Radical SAM superfamily protein (At2g39670), Arabidopsis thaliana

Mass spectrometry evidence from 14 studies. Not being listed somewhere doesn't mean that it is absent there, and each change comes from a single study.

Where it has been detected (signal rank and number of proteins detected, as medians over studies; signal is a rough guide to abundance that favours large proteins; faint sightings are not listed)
whole plant | no. 2100 of 4900 (3 studies, 1900 to 2300)
seedling | no. 2700 of 5000 (7 studies, 1400 to 4200)

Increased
bpg2-2 mutant vs wild type, in 3-day-old Arabidopsis thaliana seedlings: 2.5x (n=3)
bpg2 mutant with heterozygous uS10c deletion vs wild type, in 3-day-old Arabidopsis thaliana seedlings: 1.8x (n=3)
var1-1 mutant vs wild type, under cold stress at 12 °C, in whole Arabidopsis thaliana plants: 3x (n=3)
proUBQ10::sfGFP-MfnG (OMY-producing) vs wild type, in shoots of 14-day-old Arabidopsis thaliana seedlings grown on MS Gelzan plates: 1.8x (n=3)

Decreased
pNHP1 line vs wild type, in leaves of 28-day-old Arabidopsis thaliana plants: 1.5x (n=3)
pNHP2 line vs wild type, in leaves of 28-day-old Arabidopsis thaliana plants: 1.6x (n=3)
Cvi-0 vs Col-0, imbibed seeds, monosomal fraction, in seeds of Arabidopsis thaliana accession Cvi-0 vs seeds of Arabidopsis thaliana accession Col-0: 5.4x (n=3)
Cvi-0 vs Col-0, imbibed seeds, polysomal fraction, in seeds of Arabidopsis thaliana accession Cvi-0 vs seeds of Arabidopsis thaliana accession Col-0: 9.5x (n=3)
150 mM NaCl for 2 days vs untreated, in Col-0, in seedlings of Arabidopsis thaliana Col-0: 2.1x (n=3)
cycloheximide (24 h) vs no cycloheximide (24 h), wild type, in 15-day-old Arabidopsis thaliana Col-0 seedlings grown on MS agar with 1% sucrose: 2.1x (n=5)
carbon starvation vs control with carbon, in Arabidopsis thaliana Col-0 plants: 4.2x (n=4)
nitrogen starvation vs control with nitrogen, in Arabidopsis thaliana Col-0 plants: 15x (n=4)
carbon starvation vs control with carbon, in atg5 knockout, in Arabidopsis thaliana plants: 3.9x (n=4)
nitrogen starvation vs control with nitrogen, in atg5 knockout, in Arabidopsis thaliana plants: 2.9x (n=4); this study has 4 more such comparisons